== rpoB (DNA-directed RNA polymerase subunit beta) in Phaeodactylum tricornutum ==

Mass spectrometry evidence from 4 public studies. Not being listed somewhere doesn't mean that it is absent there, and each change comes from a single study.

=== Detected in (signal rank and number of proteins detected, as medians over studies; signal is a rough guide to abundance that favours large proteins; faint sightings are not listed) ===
* cultured cells (Phaeodactylum tricornutum with Rhodophyticola sp.)  #1100 of 4600 (1 study)
* cultured cells (Phaeodactylum tricornutum with Marinobacter sp.)  #1200 of 4300 (1 study)
* cultured cells  #1500 of 3100 (4 studies, 200 to 2300)